## Serine and arginine rich splicing factor 1 (SRSF1) in Canis lupus

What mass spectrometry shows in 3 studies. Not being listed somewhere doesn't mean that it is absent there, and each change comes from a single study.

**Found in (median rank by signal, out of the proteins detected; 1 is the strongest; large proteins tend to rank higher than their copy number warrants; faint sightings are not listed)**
* endothelial colony-forming cells  rank 420 of 7200 (1 study)
* mammary tumor  rank 250 of 2000 (1 study)

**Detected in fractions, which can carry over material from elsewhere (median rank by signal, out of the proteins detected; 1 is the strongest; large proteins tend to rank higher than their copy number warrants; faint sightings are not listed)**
* duodenum, mucus  rank 680 of 3300 (1 study)
* distal colon, mucus  rank 980 of 3600 (1 study)